Pro-Met

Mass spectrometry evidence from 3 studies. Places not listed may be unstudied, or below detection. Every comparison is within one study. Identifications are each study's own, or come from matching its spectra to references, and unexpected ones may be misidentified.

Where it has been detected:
feces (Homo sapiens); 1 study
cecal contents (Mus musculus); 1 study
cecal contents (Mus musculus with Eggerthella lenta); 1 study
large intestine contents (Mus musculus); 1 study
large intestine contents (Mus musculus with Eggerthella lenta); 1 study
small intestine contents (Mus musculus); 1 study
small intestine contents (Mus musculus with Eggerthella lenta); 1 study

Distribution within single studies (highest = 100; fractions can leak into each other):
Mus musculus: pons 100, medulla 83, thalamus 73, midbrain 46, down to olfactory bulb 15

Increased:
feces of infants and young children | age 6 months vs birth | 1.7x (n=40)
feces of infants and young children | age 24 months vs birth | 1.8x (n=40)